## Homo sapiens AKAIN1 A-kinase anchor protein inhibitor 1

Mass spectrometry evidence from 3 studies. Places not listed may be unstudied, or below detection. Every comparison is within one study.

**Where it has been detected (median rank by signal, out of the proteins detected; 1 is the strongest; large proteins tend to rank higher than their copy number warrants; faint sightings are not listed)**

- COR-L24 cells — no. 3200 of 8500 (1 study)
- pancreatic islets — no. 3700 of 6900 (1 study)

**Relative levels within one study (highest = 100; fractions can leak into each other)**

- COR-L24 cells 100, TT cells 6

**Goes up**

- human WERI-RB1 retinoblastoma cells; etoposide-resistant WERI-ETOR vs parental WERI-RB1: quantified only in WERI-ETOR (n=5)